== VIT_19s0014g02460 Phytocyanin domain-containing protein in Vitis vinifera ==

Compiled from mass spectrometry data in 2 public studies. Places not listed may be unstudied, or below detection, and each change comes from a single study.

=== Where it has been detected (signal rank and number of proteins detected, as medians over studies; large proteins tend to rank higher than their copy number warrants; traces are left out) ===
- leaf petiole: no. 930 of 3900 (1 study)
- leaf petiole (Vitis vinifera with Grapevine red blotch virus): no. 1500 of 4000 (1 study)
- leaf: no. 1600 of 2300 (1 study)

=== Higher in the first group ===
- berry mesocarp of Niagara Rosada grapevine; veraison vs pre-veraison: 11× (n=3)
- berry mesocarp of Niagara Rosada grapevine; post-veraison vs pre-veraison: 18× (n=3)